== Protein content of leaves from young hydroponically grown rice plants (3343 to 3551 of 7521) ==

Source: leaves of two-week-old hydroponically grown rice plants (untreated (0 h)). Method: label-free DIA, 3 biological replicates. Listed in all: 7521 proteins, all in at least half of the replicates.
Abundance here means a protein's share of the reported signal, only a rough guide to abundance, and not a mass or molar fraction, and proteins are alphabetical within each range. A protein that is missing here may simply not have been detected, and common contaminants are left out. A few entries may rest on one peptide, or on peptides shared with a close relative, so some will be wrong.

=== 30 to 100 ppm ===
Acyl transferase 7 (AT7)
Uncharacterized protein (B1130E07.18-1)
Uncharacterized protein B1147A04.4-2 (B1147A04.4-2)
SAC domain protein 9 (B1157F09.10)
Protein CADMIUM TOLERANCE 4 (CDT4)
Ubiquinone biosynthesis monooxygenase COQ6, mitochondrial (COQ6)
2-oxoglutarate-dependent dioxygenase DAO (DAO)
1-deoxy-D-xylulose 5-phosphate reductoisomerase, chloroplastic (DXR)
Expansin-B2 (EXPB2)
FT-interacting protein 7 (FTIP7)
ATP-dependent zinc metalloprotease FTSH 7, chloroplastic (FTSH7)
Glucosamine inositolphosphorylceramide transferase 1 (GINT1)
Probable DNA gyrase subunit A, chloroplastic/mitochondrial (GYRA)
Hydroxycinnamoyltransferase 1 (HCT1)
Proteasome subunit alpha type (I3RVL0)
Similar to seven transmembrane protein Mlo4 (LOC_Os11g07920)
ATP-dependent (S)-NAD(P)H-hydrate dehydratase (LOC_Os11g17610)
Microtubule-associated protein 70-3 (MAP70.3)
Peptide methionine sulfoxide reductase B1, chloroplastic (MSRB1)
Metallothionein-like protein 2C (MT2C)
Thioredoxin reductase NTRB (NTRB)
Early nodulin 8 (OJ1113_E01.104)
Erwinia chrysanthemi IndA protein homolog-like (OJ1134_H03.5-2)
Os07g0498300 protein (OJ1197_D06.113)
2Fe-2S ferredoxin-type domain-containing protein (OJ1263_E10.16)
Sorbitol transporter (OJ1301_C12.23)
Os07g0162600 protein (OJ1714_H10.153)
60S ribosomal protein L31 (OJ2056_H01.22-1)
Prolyl endopeptidase (Os01g0108200)
Os01g0120500 protein (Os01g0120500)
Os01g0133500 protein (Os01g0133500)
Os01g0190000 protein (Os01g0190000)
Peroxidase (Os01g0205900)
Os01g0220300 protein (Os01g0220300)
Serine/threonine-protein phosphatase (Os01g0349400)
Peroxidase (Os01g0543100)
Glyoxalase II (Os01g0667200)
Methionyl-tRNA formyltransferase, mitochondrial (Os01g0687500)
Os01g0739400 protein (Os01g0739400)
Os01g0748900 protein (Os01g0748900)
Aromatic-rich family protein-like (Os01g0772400)
Vacuolar protein sorting-associated protein 28 homolog (Os01g0781000)
NTF2-related export protein (Os01g0788200)
Os01g0795000 protein (Os01g0795000)
E2 ubiquitin-conjugating enzyme (Os01g0839700)
Os01g0868900 protein (Os01g0868900)
beta-galactosidase (Os01g0952600)
Cytochrome b5 (Os01g0971500)
Os01g0971700 protein (Os01g0971700)
15.9 kDa subunit of RNA polymerase II (Os02g0116900)
Chorismate mutase (Os02g0180500)
Os02g0273100 protein (Os02g0273100)
CLB1 protein (Os02g0448400)
Probable protein phosphatase 2C 14 (Os02g0471500)
5-amino-6-(5-phosphoribosylamino)uracil reductase (Os02g0473000)
peptidylprolyl isomerase (Os02g0491400)
Dehydrogenase-like protein (Os02g0556100)
Os02g0596500 protein (Os02g0596500)
Iron-stress related protein (Os02g0609400)
Os02g0612800 protein (Os02g0612800)
Os02g0631000 protein (Os02g0631000)
Enoyl-CoA hydratase (Os02g0654100)
Os02g0677600 protein (Os02g0677600)
Chlorophyll a-b binding protein, chloroplastic (Os02g0764500)
Os02g0828500 protein (Os02g0828500)
Os03g0104400 protein (Os03g0104400)
Os03g0194600 protein (Os03g0194600)
Os03g0222600 protein (Os03g0222600)
Lecithin-cholesterol acyltransferase-like 1 (Os03g0232800)
Acyl carrier protein (Os03g0352800)
Glutathione peroxidase (Os03g0358100)
E2 ubiquitin-conjugating enzyme (Os03g0681400)
Os03g0794200 protein (Os03g0794200)
Os03g0823200 protein (Os03g0823200)
Os03g0841900 protein (Os03g0841900)
Os03g0850800 protein (Os03g0850800)
Os03g0854400 protein (Os03g0854400)
Os03g0856400 protein (Os03g0856400)
OSJNBb0085F13.13 protein (Os04g0107500)
OSJNBb0067G11.11 protein (Os04g0270200)
ribose-5-phosphate isomerase (Os04g0306400)
OSJNBb0062H02.3 protein (Os04g0321700)
OSJNBa0064H22.3 protein (Os04g0447500)
OSJNBa0089K21.1 protein (Os04g0470100)
Os04g0513000 protein (Os04g0513000)
Os04g0551700 protein (Os04g0551700)
Putative alpha-L-fucosidase 1 (Os04g0560400)
OSJNBa0019K04.16 protein (Os04g0574200)
Gamma-soluble NSF attachment protein (Os04g0618500)
OSJNBa0058K23.11 protein (Os04g0619400)
starch synthase (Os04g0624600)
Os04g0638100 protein (Os04g0638100)
Probable protein phosphatase 2C 45 (Os04g0659500)
Os05g0105050 protein (Os05g0105050)
Os05g0196100 protein (Os05g0196100)
Germin-like protein 5-1 (Os05g0277500)
Mitochondrial fission 1 protein (Os05g0383000)
Os05g0395300 protein (Os05g0395300)
Os05g0402300 protein (Os05g0402300)
Os05g0406100 protein (Os05g0406100)
Guanosine nucleotide diphosphate dissociation inhibitor (Os05g0418000)
Os05g0437300 protein (Os05g0437300)
Os05g0494500 protein (Os05g0494500)
Os05g0519800 protein (Os05g0519800)
Reticulon-like protein (Os05g0526400)
Os06g0145800 protein (Os06g0145800)
H(+)-exporting diphosphatase (Os06g0178900)
Aminopeptidase C (Os06g0215400)
Bundle sheath defective protein (Os06g0332800)
Peroxidase (Os06g0695500)
Os06g0701300 protein (Os06g0701300)
BRISC and BRCA1-A complex member 2 (Os06g0715600)
Os07g0102300 protein (Os07g0102300)
Os07g0506000 protein (Os07g0506000)
Os07g0618500 protein (Os07g0618500)
Os07g0632800 protein (Os07g0632800)
Os07g0643000 protein (Os07g0643000)
Os07g0663600 protein (Os07g0663600)
MAP3K-like protein (Os08g0103500)
Pre-mRNA-splicing factor SLU7 (Os08g0127700)
Carbonic anhydrase (Os08g0423500)
Ubiquitin receptor RAD23 (Os08g0430200)
Os08g0459300 protein (Os08g0459300)
Os08g0528900 protein (Os08g0528900)
Coated vesicle membrane protein-like (Os08g0532900)
Os08g0542900 protein (Os08g0542900)
Os09g0462200 protein (Os09g0462200)
Os09g0491788 protein (Os09g0491788)
Uridine kinase (Os09g0505800)
Pantothenate kinase 2 (Os09g0533100)
Os10g0394200 protein (Os10g0394200)
Cytochrome P450 (Os10g0513900)
Os10g0546600 protein (Os10g0546600)
Homoserine dehydrogenase (Os11g0128800)
Transmembrane 9 superfamily member (Os11g0181100)
Os11g0275200 protein (Os11g0275200)
Os11g0507200 protein (Os11g0507200)
Os11g0525200 protein (Os11g0525200)
Os11g0549600 protein (Os11g0549600)
DEAD-box ATP-dependent RNA helicase 52C (Os11g0599500)
Long-chain-fatty-acid--CoA ligase (Os12g0143900)
Os12g0236900 protein (Os12g0236900)
Os12g0430000 protein (Os12g0430000)
Os12g0566400 protein (Os12g0566400)
Os12g0583900 protein (Os12g0583900)
Os12g0604800 protein (Os12g0604800)
Glutathione synthetase (OsGS3)
Peroxidase (OSJNBa0024L18.28)
GTP-binding protein (OSJNBa0032G11.3)
Beta-1,3-glucanase (OSJNBa0075A22.22)
Os03g0170300 protein (OSJNBa0091P11.6)
Protein kinase domain-containing protein (OSJNBb0029I19.9)
Os03g0791800 protein (OSJNBb0060J21.28)
leucine--tRNA ligase (OsJ_00171)
RRM domain-containing protein (OsJ_00494)
phosphoribosylaminoimidazole carboxylase (OsJ_00755)
Protein kinase domain-containing protein (OsJ_00935)
AB hydrolase-1 domain-containing protein (OsJ_01142)
Uncharacterized protein (OsJ_01653)
Dynamin-type G domain-containing protein (OsJ_03445)
NADP-dependent oxidoreductase domain-containing protein (OsJ_04072)
RNA helicase (OsJ_04500)
GYF domain-containing protein (OsJ_04600)
CYTH domain-containing protein (OsJ_08094)
Uncharacterized protein (OsJ_08390)
1,3-beta-glucan synthase (OsJ_09005)
Reticulon-like protein (OsJ_12822)
MD-2-related lipid-recognition domain-containing protein (OsJ_12876)
AAA+ ATPase domain-containing protein (OsJ_15825)
PHD-type domain-containing protein (OsJ_16106)
Uncharacterized protein (OsJ_16530)
Transmembrane 9 superfamily member (OsJ_17269)
Manganese-transporting ATPase PDR2 (OsJ_18487)
Transmembrane 9 superfamily member (OsJ_21738)
C2 domain-containing protein (OsJ_22099)
Heat-shock protein (OsJ_22372)
Uncharacterized protein (OsJ_23097)
GCK domain-containing protein (OsJ_23150)
Uncharacterized protein (OsJ_24074)
Transmembrane 9 superfamily member (OsJ_26137)
Synaptotagmin-5 (OsJ_26818)
RRM domain-containing protein (OsJ_27390)
NAD-dependent epimerase/dehydratase domain-containing protein (OsJ_27480)
AB hydrolase-1 domain-containing protein (OsJ_29351)
Nudix hydrolase domain-containing protein (OsJ_30270)
Uncharacterized protein (OsJ_33184)
Uncharacterized protein (OsJ_33500)
transketolase (P0001H02.3)
Reticulon-like protein (P0006C08.29-1)
Alpha-mannosidase (P0412C04.26)
tyrosine--tRNA ligase (P0443G08.126)
non-specific serine/threonine protein kinase (P0510F09.27)
Os06g0137600 protein (P0548D03.37-1)
AHM1(AT hook-containing MAR binding protein1)-like protein (P0594D10.111)
Transcriptional regulator (P0705A05.136)
Protein disulfide isomerase-like 5-4 (PDIL5-4)
Probable inorganic phosphate transporter 1-8 (PHT1-8)
Serine/threonine-protein phosphatase PP2A-3 catalytic subunit (PP2A3)
Peroxygenase (PXG)
FAD synthetase, chloroplastic (RIBF)
DNA-directed RNA polymerase subunit beta (rpoB)
Serine/threonine-protein kinase SAPK5 (SAPK5)
Secretory carrier-associated membrane protein 2 (SCAMP2)
Secretory carrier-associated membrane protein 3 (SCAMP3)
Sphingosine-1-phosphate lyase (SPL)
Signal peptide peptidase-like 4 (SPPL4)
Probable sucrose-phosphate synthase 2 (SPS2)
Sucrose synthase 5 (SUS5)
Uroporphyrinogen-III synthase, chloroplastic (UROS)